Title: 6-Hydroxyhexanoic acid

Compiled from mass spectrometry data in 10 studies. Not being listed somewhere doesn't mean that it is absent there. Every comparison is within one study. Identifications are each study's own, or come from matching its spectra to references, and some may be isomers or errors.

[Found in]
- blood serum (Canis lupus familiaris) — 2 studies
- whole animal (Aphaenogaster picea) — 1 study
- blood plasma (Homo sapiens) — 1 study
- breast milk (Homo sapiens) — 1 study
- saliva (Homo sapiens) — 1 study
- cecal contents (Mesocricetus auratus) — 1 study
- blood plasma (Mus musculus) — 1 study
- cecum (Mus musculus) — 1 study
- cecal contents (Mus musculus) — 1 study
- liver (Mus musculus) — 1 study

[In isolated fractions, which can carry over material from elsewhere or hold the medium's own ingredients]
- breast milk, fat fraction (Homo sapiens) — 1 study
- breast milk, skim fraction (Homo sapiens) — 1 study

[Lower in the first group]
- fiber-rich diet vs fiber-free diet — cecal contents of specific-pathogen-free female BALB/c mice — quantified only in Fiber-free (n=4)